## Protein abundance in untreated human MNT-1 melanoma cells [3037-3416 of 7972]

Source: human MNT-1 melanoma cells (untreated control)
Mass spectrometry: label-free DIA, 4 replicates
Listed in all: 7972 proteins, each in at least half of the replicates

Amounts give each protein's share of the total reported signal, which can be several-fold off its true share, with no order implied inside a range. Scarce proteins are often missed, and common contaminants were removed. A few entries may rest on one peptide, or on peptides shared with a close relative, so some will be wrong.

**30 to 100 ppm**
AATF, Protein AATF
ABI1, Abl interactor 1
ACOT8, Acyl-coenzyme A thioesterase 8
ACY1, Aminoacylase-1
ADH5, Alcohol dehydrogenase class-3
ADPGK, ADP-dependent glucokinase
AGTRAP, Type-1 angiotensin II receptor-associated protein
AK6, Adenylate kinase isoenzyme 6
AKAP12, A-kinase anchor protein 12
AKAP9, A-kinase anchor protein 9
AKT3, RAC-gamma serine/threonine-protein kinase
ALDH1L2, Mitochondrial 10-formyltetrahydrofolate dehydrogenase
ALDH3A2, Aldehyde dehydrogenase family 3 member A2
ALG5, Dolichyl-phosphate beta-glucosyltransferase
AMFR, E3 ubiquitin-protein ligase AMFR
ANKRD52, Serine/threonine-protein phosphatase 6 regulatory ankyrin repeat subunit C
ANLN, Anillin
AP3M2, AP-3 complex subunit mu-2
APOOL, MICOS complex subunit MIC27
ARFGAP3, ADP-ribosylation factor GTPase-activating protein 3
ARFGEF1, Brefeldin A-inhibited guanine nucleotide-exchange protein 1
ARHGEF11, Rho guanine nucleotide exchange factor 11
ARID1B, AT-rich interactive domain-containing protein 1B
ARL6IP1, ADP-ribosylation factor-like protein 6-interacting protein 1
ARPIN, Arpin
ASAP1, Arf-GAP with SH3 domain, ANK repeat and PH domain-containing protein 1
ASH2L, Set1/Ash2 histone methyltransferase complex subunit ASH2
ATP11A, Phospholipid-transporting ATPase IH
ATP1A3, Sodium/potassium-transporting ATPase subunit alpha-3
ATXN7L3B, Ataxin-7-like protein 3B
AURKA, Aurora kinase A
AURKB, Aurora kinase B
BAIAP2L1, BAR/IMD domain-containing adapter protein 2-like 1
BCAR1, Breast cancer anti-estrogen resistance protein 1
BIRC6, Dual E2 ubiquitin-conjugating enzyme/E3 ubiquitin-protein ligase BIRC6
BOLA3, BolA-like protein 3
BPHL, Serine hydrolase BPHL
BRD4, Bromodomain-containing protein 4
BSDC1, BSD domain-containing protein 1
C1orf122, Uncharacterized protein C1orf122
CA14, Carbonic anhydrase 14
CAMK2D, Calcium/calmodulin-dependent protein kinase type II subunit delta
CAPN7, Calpain-7
CARD19, Caspase recruitment domain-containing protein 19
CBX5, Chromobox protein homolog 5
CCDC134, Coiled-coil domain-containing protein 134
CCDC25, Coiled-coil domain-containing protein 25
CCNK, Cyclin-K
CDC123, Translation initiation factor eIF2 assembly protein
CDC16, Cell division cycle protein 16 homolog
CDC26, Anaphase-promoting complex subunit CDC26
CDH1, Cadherin-1
CDK11B, Cyclin-dependent kinase 11B
CDK7, Cyclin-dependent kinase 7
CHCHD1, Small ribosomal subunit protein mS37
CHMP7, Charged multivesicular body protein 7
CHRAC1, Chromatin accessibility complex protein 1
CIAO2B, Cytosolic iron-sulfur assembly component 2B
CKAP2, Cytoskeleton-associated protein 2
CLCC1, Chloride channel CLIC-like protein 1
CMTR1, Cap-specific mRNA (nucleoside-2'-O-)-methyltransferase 1
CNPY4, Protein canopy homolog 4
COPS5, COP9 signalosome complex subunit 5
COQ9, Ubiquinone biosynthesis protein COQ9, mitochondrial
COX6A1, Cytochrome c oxidase subunit 6A1, mitochondrial
CPLX1, Complexin-1
CSNK1E, Casein kinase I isoform epsilon
CTH, Cystathionine gamma-lyase
CTNNA2, Catenin alpha-2
CWC22, Pre-mRNA-splicing factor CWC22 homolog
CWF19L1, CWF19-like protein 1
CYBRD1, Plasma membrane ascorbate-dependent reductase CYBRD1
DCAF13, DDB1- and CUL4-associated factor 13
DCUN1D5, DCN1-like protein 5
DDX49, Probable ATP-dependent RNA helicase DDX49
DHRS4, Dehydrogenase/reductase SDR family member 4
DHX29, ATP-dependent RNA helicase DHX29
DNAJC5, DnaJ homolog subfamily C member 5
DNAL4, Dynein axonemal light chain 4
DPF2, Zinc finger protein ubi-d4
DSG2, Desmoglein-2
EBNA1BP2, Probable rRNA-processing protein EBP2
EIF5A2, Eukaryotic translation initiation factor 5A-2
ELP3, Elongator complex protein 3
EMC6, ER membrane protein complex subunit 6
ENAH, Protein enabled homolog
ENSEMBL:ENSBTAP00000007350
ERAP1, Endoplasmic reticulum aminopeptidase 1
ERG28, Ergosterol biosynthetic protein 28 homolog
EXOC3, Exocyst complex component 3
EXOSC1, Exosome complex component CSL4
EXOSC4, Exosome complex component RRP41
F11R, Junctional adhesion molecule A
FARP1, FERM, ARHGEF and pleckstrin domain-containing protein 1
FASTKD2, FAST kinase domain-containing protein 2, mitochondrial
FHIT, Bis(5'-adenosyl)-triphosphatase
FKBP15, FK506-binding protein 15
FKBP9, Peptidyl-prolyl cis-trans isomerase FKBP9
FMNL2, Formin-like protein 2
FOXRED1, FAD-dependent oxidoreductase domain-containing protein 1
FRG1, Protein FRG1
GCC2, GRIP and coiled-coil domain-containing protein 2
GDAP2, Ganglioside-induced differentiation-associated protein 2
GGCX, Vitamin K-dependent gamma-carboxylase
GINS3, DNA replication complex GINS protein PSF3
GJB1, Gap junction beta-1 protein
GLA, Alpha-galactosidase A
GNAQ, Guanine nucleotide-binding protein G(q) subunit alpha
GOLGB1, Golgin subfamily B member 1
GOSR1, Golgi SNAP receptor complex member 1
GPATCH11, G patch domain-containing protein 11
GPKOW, G-patch domain and KOW motifs-containing protein
GPR161, G-protein coupled receptor 161
GSPT2, Eukaryotic peptide chain release factor GTP-binding subunit ERF3B
GSTZ1, Maleylacetoacetate isomerase
GTF2A1, Transcription initiation factor IIA subunit 1
GTF3C4, General transcription factor 3C polypeptide 4
GTF3C5, General transcription factor 3C polypeptide 5
GYPC, Glycophorin-C
HEATR3, HEAT repeat-containing protein 3
HECTD1, E3 ubiquitin-protein ligase HECTD1
HECTD3, E3 ubiquitin-protein ligase HECTD3
HSPA13, Heat shock 70 kDa protein 13
IMP4, U3 small nucleolar ribonucleoprotein protein IMP4
INTS11, Integrator complex subunit 11
IPO8, Importin-8
ISCU, Iron-sulfur cluster assembly enzyme ISCU
ISOC2, Isochorismatase domain-containing protein 2
KANK2, KN motif and ankyrin repeat domain-containing protein 2
KCT2, Keratinocyte-associated transmembrane protein 2
KIAA0319L, Dyslexia-associated protein KIAA0319-like protein
KIF16B, Kinesin-like protein KIF16B
KIF3B, Kinesin-like protein KIF3B
KNSTRN, Small kinetochore-associated protein
KPNA1, Importin subunit alpha-5
L2HGDH, L-2-hydroxyglutarate dehydrogenase, mitochondrial
LAMC1, Laminin subunit gamma-1
LDAH, Lipid droplet-associated hydrolase
LEMD2, LEM domain-containing protein 2
LRCH3, DISP complex protein LRCH3
LRSAM1, E3 ubiquitin-protein ligase LRSAM1
MAP3K20, Mitogen-activated protein kinase kinase kinase 20
MAP3K4, Mitogen-activated protein kinase kinase kinase 4
MARS2, Methionine--tRNA ligase, mitochondrial
MCL1, Induced myeloid leukemia cell differentiation protein Mcl-1
MEAF6, Chromatin modification-related protein MEAF6
MED16, Mediator of RNA polymerase II transcription subunit 16
METTL1, tRNA (guanine-N(7)-)-methyltransferase
MGME1, Mitochondrial genome maintenance exonuclease 1
MIA3, Transport and Golgi organization protein 1 homolog
MICU2, Calcium uptake protein 2, mitochondrial
MKRN2, E3 ubiquitin-protein ligase makorin-2
MMS19, MMS19 nucleotide excision repair protein homolog
MOB2, MOB kinase activator 2
MOCS2, Molybdopterin synthase sulfur carrier subunit
MORC2, ATPase MORC2
MORC3, MORC family CW-type zinc finger protein 3
MREG, Melanoregulin
MRPL11, Large ribosomal subunit protein uL11m
MRPS10, Small ribosomal subunit protein uS10m
MRPS14, Small ribosomal subunit protein uS14m
MRPS21, Small ribosomal subunit protein bS21m
MRPS25, Small ribosomal subunit protein mS25
MRPS30, Large ribosomal subunit protein mL65
MSH3, DNA mismatch repair protein Msh3
MT-CO1, Cytochrome c oxidase subunit 1
MTA3, Metastasis-associated protein MTA3
MTIF2, Translation initiation factor IF-2, mitochondrial
MTMR2, Phosphatidylinositol-3,5-bisphosphate 3-phosphatase MTMR2
MTMR4, Phosphatidylinositol-3,5-bisphosphate 3-phosphatase MTMR4
MVK, Mevalonate kinase
NADSYN1, Glutamine-dependent NAD(+) synthetase
NCAPG2, Condensin-2 complex subunit G2
NCS1, Neuronal calcium sensor 1
NDE1, Nuclear distribution protein nudE homolog 1
NDUFA7, NADH dehydrogenase [ubiquinone] 1 alpha subcomplex subunit 7
NECAP2, Adaptin ear-binding coat-associated protein 2
NEDD4, E3 ubiquitin-protein ligase NEDD4
NELFA, Negative elongation factor A
NEMP1, Nuclear envelope integral membrane protein 1
NEU1, Sialidase-1
NF1, Neurofibromin
NOL10, Nucleolar protein 10
NOP16, Nucleolar protein 16
NQO2, Ribosyldihydronicotinamide dehydrogenase [quinone]
NRAS, GTPase NRas
NSA2, Ribosome biogenesis protein NSA2 homolog
NSUN5, 28S rRNA (cytosine-C(5))-methyltransferase
NTMT1, N-terminal Xaa-Pro-Lys N-methyltransferase 1
NUF2, Kinetochore protein Nuf2
NUP153, Nuclear pore complex protein Nup153
NUP54, Nucleoporin p54
NUP85, Nuclear pore complex protein Nup85
NUP88, Nuclear pore complex protein Nup88
NUSAP1, Nucleolar and spindle-associated protein 1
ORC4, Origin recognition complex subunit 4
OTULIN, Ubiquitin thioesterase otulin
PBRM1, Protein polybromo-1
PDCD2L, Programmed cell death protein 2-like
PDRG1, p53 and DNA damage-regulated protein 1
PGAP6, Post-GPI attachment to proteins factor 6
PGM5, Phosphoglucomutase-like protein 5
PHAX, Phosphorylated adapter RNA export protein
PIGK, GPI-anchor transamidase
PIGS, GPI-anchor transamidase component PIGS
PIK3C2A, Phosphatidylinositol 4-phosphate 3-kinase C2 domain-containing subunit alpha
PIK3C3, Phosphatidylinositol 3-kinase catalytic subunit type 3
PIK3CD, Phosphatidylinositol 4,5-bisphosphate 3-kinase catalytic subunit delta isoform
PLOD1, Procollagen-lysine,2-oxoglutarate 5-dioxygenase 1
POLA1, DNA polymerase alpha catalytic subunit
POLR1D, DNA-directed RNA polymerases I and III subunit RPAC2
POLR2B, DNA-directed RNA polymerase II subunit RPB2
POLR2G, DNA-directed RNA polymerase II subunit RPB7
PPP2R5C, Serine/threonine-protein phosphatase 2A 56 kDa regulatory subunit gamma isoform
PRAME, Melanoma antigen preferentially expressed in tumors
PRC1, Protein regulator of cytokinesis 1
PRCC, Proline-rich protein PRCC
PRIM1, DNA primase small subunit
PRKAA1, 5'-AMP-activated protein kinase catalytic subunit alpha-1
PRKCI, Protein kinase C iota type
PRP4K, Serine/threonine-protein kinase PRP4 homolog
PSME3IP1, PSME3-interacting protein
PSME4, Proteasome activator complex subunit 4
PTDSS2, Phosphatidylserine synthase 2
PTGFRN, Prostaglandin F2 receptor negative regulator
PTRH1, Peptidyl-tRNA hydrolase
PURB, Transcriptional regulator protein Pur-beta
QPCT, Glutaminyl-peptide cyclotransferase
QRICH1, Transcriptional regulator QRICH1
QSOX2, Sulfhydryl oxidase 2
RAB1C, Putative Ras-related protein Rab-1C
RAB3A, Ras-related protein Rab-3A
RAB3GAP1, Rab3 GTPase-activating protein catalytic subunit
RAB4A, Ras-related protein Rab-4A
RABGGTA, Geranylgeranyl transferase type-2 subunit alpha
RAD21, Double-strand-break repair protein rad21 homolog
RBBP6, E3 ubiquitin-protein ligase RBBP6
RBM22, Pre-mRNA-splicing factor RBM22
RCL1, RNA 3'-terminal phosphate cyclase-like protein
RETREG2, Reticulophagy regulator 2
RFK, Riboflavin kinase
RIF1, Telomere-associated protein RIF1
RING1, E3 ubiquitin-protein ligase RING1
RIPOR1, Rho family-interacting cell polarization regulator 1
RPRD2, Regulation of nuclear pre-mRNA domain-containing protein 2
RRP15, RRP15-like protein
RTN1, Reticulon-1
RWDD4, RWD domain-containing protein 4
SCRIB, Protein scribble homolog
SCRN3, Secernin-3
SDF2, Stromal cell-derived factor 2
SETX, Probable helicase senataxin
SF3A2, Splicing factor 3A subunit 2
SH3PXD2B, SH3 and PX domain-containing protein 2B
SHROOM2, Protein Shroom2
SIGMAR1, Sigma non-opioid intracellular receptor 1
SIN3A, Paired amphipathic helix protein Sin3a
SLC24A5, Sodium/potassium/calcium exchanger 5
SLC25A20, Mitochondrial carnitine/acylcarnitine carrier protein
SLC25A46, Mitochondrial outer membrane protein SLC25A46
SLC39A7, Zinc transporter SLC39A7
SLC4A7, Sodium bicarbonate cotransporter 3
SMARCD1, SWI/SNF-related matrix-associated actin-dependent regulator of chromatin subfamily D member 1
SMPD4, Sphingomyelin phosphodiesterase 4
SNAPIN, SNARE-associated protein Snapin
SNRPC, U1 small nuclear ribonucleoprotein C
SNX18, Sorting nexin-18
SPAG5, Sperm-associated antigen 5
SPOUT1, 28S rRNA (uridine-N(3))-methyltransferase
SPRYD7, SPRY domain-containing protein 7
SRFBP1, Serum response factor-binding protein 1
SRP19, Signal recognition particle 19 kDa protein
SRXN1, Sulfiredoxin-1
STAU2, Double-stranded RNA-binding protein Staufen homolog 2
STK39, STE20/SPS1-related proline-alanine-rich protein kinase
STRIP1, Striatin-interacting protein 1
STRN3, Striatin-3
STX10, Syntaxin-10
STX6, Syntaxin-6
SUMF2, Inactive C-alpha-formylglycine-generating enzyme 2
SYTL2, Synaptotagmin-like protein 2
TAB1, TGF-beta-activated kinase 1 and MAP3K7-binding protein 1
TAOK1, Serine/threonine-protein kinase TAO1
TCEAL3, Transcription elongation factor A protein-like 3
TFCP2, Alpha-globin transcription factor CP2
TFIP11, Tuftelin-interacting protein 11
THOC6, THO complex subunit 6
TIMM21, Mitochondrial import inner membrane translocase subunit Tim21
TMEM120A, Transmembrane protein 120A
TMEM126A, Transmembrane protein 126A
TMEM256, Transmembrane protein 256
TOMM40L, Mitochondrial import receptor subunit TOM40B
TPMT, Thiopurine S-methyltransferase
TRAPPC2L, Trafficking protein particle complex subunit 2-like protein
TRAPPC4, Trafficking protein particle complex subunit 4
TRMT5, tRNA (guanine(37)-N(1))-methyltransferase
TRMT61A, tRNA (adenine(58)-N(1))-methyltransferase catalytic subunit TRMT61A
TSR2, Pre-rRNA-processing protein TSR2 homolog
TUBAL3, Tubulin alpha chain-like 3
TUBGCP4, Gamma-tubulin complex component 4
TWSG1, Twisted gastrulation protein homolog 1
TXNRD2, Thioredoxin reductase 2, mitochondrial
UBE2L6, Ubiquitin/ISG15-conjugating enzyme E2 L6
UBE2R2, Ubiquitin-conjugating enzyme E2 R2
UBR5, E3 ubiquitin-protein ligase UBR5
UBR7, Putative E3 ubiquitin-protein ligase UBR7
UQCC5, Ubiquinol-cytochrome c reductase complex assembly factor 5
URI1, Unconventional prefoldin RPB5 interactor 1
USP15, Ubiquitin carboxyl-terminal hydrolase 15
UTP20, Small subunit processome component 20 homolog
UTP6, U3 small nucleolar RNA-associated protein 6 homolog
VPS33A, Vacuolar protein sorting-associated protein 33A
VPS33B, Vacuolar protein sorting-associated protein 33B
VPS41, Vacuolar protein sorting-associated protein 41 homolog
VPS53, Vacuolar protein sorting-associated protein 53 homolog
VTI1A, Vesicle transport through interaction with t-SNAREs homolog 1A
WASF2, Actin-binding protein WASF2
WASHC2C, WASH complex subunit 2C
WASHC3, WASH complex subunit 3
WDHD1, WD repeat and HMG-box DNA-binding protein 1
WDR45B, WD repeat domain phosphoinositide-interacting protein 3
WDR75, WD repeat-containing protein 75
WDR81, WD repeat-containing protein 81
WFS1, Wolframin
YAP1, Transcriptional coactivator YAP1
YTHDC1, YTH domain-containing protein 1
ZC3H14, Zinc finger CCCH domain-containing protein 14
ZC3H18, Zinc finger CCCH domain-containing protein 18

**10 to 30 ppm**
ABHD17B, Alpha/beta hydrolase domain-containing protein 17B
ALG1, Chitobiosyldiphosphodolichol beta-mannosyltransferase
ANKRD39, Ankyrin repeat domain-containing protein 39
APOE, Apolipoprotein E
ASPA, Aspartoacylase
ATP2B1, Plasma membrane calcium-transporting ATPase 1
BICD2, Protein bicaudal D homolog 2
C11orf68, UPF0696 protein C11orf68
CDK2AP1, Cyclin-dependent kinase 2-associated protein 1
COPS7B, COP9 signalosome complex subunit 7b
CTDSPL2, CTD small phosphatase-like protein 2
CTU1, Cytoplasmic tRNA 2-thiolation protein 1
CYBC1, Cytochrome b-245 chaperone 1
DCLK1, Serine/threonine-protein kinase DCLK1
DMAP1, DNA methyltransferase 1-associated protein 1
GTF3C3, General transcription factor 3C polypeptide 3
HAUS5, HAUS augmin-like complex subunit 5
HINT2, Adenosine 5'-monophosphoramidase HINT2
KIN, DNA/RNA-binding protein KIN17
LMBR1, Limb region 1 protein homolog
MFAP1, Microfibrillar-associated protein 1
MFN2, Mitofusin-2
MTPAP, Poly(A) RNA polymerase, mitochondrial
NGLY1, Peptide-N(4)-(N-acetyl-beta-glucosaminyl)asparagine amidase
NHSL1, NHS-like protein 1
NOP14, Nucleolar protein 14
OTUD7B, OTU domain-containing protein 7B
PANK2, Pantothenate kinase 2, mitochondrial
PHKB, Phosphorylase b kinase regulatory subunit beta
PKLR, Pyruvate kinase PKLR
POLR1G, DNA-directed RNA polymerase I subunit RPA34
PPP1R14B, Protein phosphatase 1 regulatory subunit 14B
RPP40, Ribonuclease P protein subunit p40
RTF1, RNA polymerase-associated protein RTF1 homolog
SAMD9, Sterile alpha motif domain-containing protein 9
SH3KBP1, SH3 domain-containing kinase-binding protein 1
SMAP1, Stromal membrane-associated protein 1
SMAP2, Stromal membrane-associated protein 2
SMG8, Nonsense-mediated mRNA decay factor SMG8
SSU72, RNA polymerase II subunit A C-terminal domain phosphatase SSU72
STK32C, Serine/threonine-protein kinase 32C
STK38L, Serine/threonine-protein kinase 38-like
STRN4, Striatin-4
STXBP6, Syntaxin-binding protein 6
TBCE, Tubulin-specific chaperone E
TLE1, Transducin-like enhancer protein 1
TMEM41B, Transmembrane protein 41B
TMEM87A, Transmembrane protein 87A
TRIM2, Tripartite motif-containing protein 2
TTC38, Tetratricopeptide repeat protein 38
UBFD1, Ubiquitin domain-containing protein UBFD1
ZNF512, Zinc finger protein 512